**Gag protein (gag), Mus musculus [G4V4Z2]**

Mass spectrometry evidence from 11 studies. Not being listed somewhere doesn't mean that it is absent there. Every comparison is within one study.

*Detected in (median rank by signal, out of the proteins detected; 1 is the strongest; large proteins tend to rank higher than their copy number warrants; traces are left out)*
hepatoma cells [#1400 of 8600 (1 study)]
tendon [#910 of 2300 (1 study)]
fibroblasts [#2200 of 7900 (1 study)]
somites [#4200 of 7800 (1 study)]
posterior presomitic mesoderm [#4600 of 7400 (1 study)]
blood progenitor cells [#4900 of 8300 (1 study)]
embryonic stem cells [#4700 of 7200 (1 study)]
lung [#5000 of 7400 (2 studies, 3400 to 6600)]
anterior presomitic mesoderm [#5100 of 7500 (1 study)]

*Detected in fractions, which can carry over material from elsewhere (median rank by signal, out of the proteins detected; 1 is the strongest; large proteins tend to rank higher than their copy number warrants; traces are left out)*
prostate dorsolateral lobe, extracellular matrix [#140 of 1200 (1 study)]

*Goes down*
HCC recurrence vs no recurrence, in distant normal liver tissue of mice with hepatocellular carcinoma: 1.5-fold (n=7)

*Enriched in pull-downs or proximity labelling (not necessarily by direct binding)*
KLF5 antibody pull-down vs IgG control, in anti-KLF5 and control IgG immunoprecipitations from mouse trophoblast stem cells: 5.9-fold (n=3)